**CpNIFS3 Probable L-cysteine desulfhydrase, chloroplastic in Arabidopsis thaliana**

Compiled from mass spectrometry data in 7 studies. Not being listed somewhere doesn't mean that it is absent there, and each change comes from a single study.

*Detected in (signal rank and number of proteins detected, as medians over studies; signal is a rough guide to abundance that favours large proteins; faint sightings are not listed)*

* seed	#3000 of 7800 (1 study)
* root	#4100 of 7800 (2 studies, 4000 to 4200)
* seedling	#3700 of 5700 (2 studies, 3100 to 4200)
* whole plant	#4500 of 8500 (2 studies, 3800 to 5200)

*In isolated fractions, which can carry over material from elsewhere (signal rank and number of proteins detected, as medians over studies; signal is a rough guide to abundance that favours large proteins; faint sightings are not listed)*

* cell suspension culture, soluble fraction	#1500 of 6000 (1 study)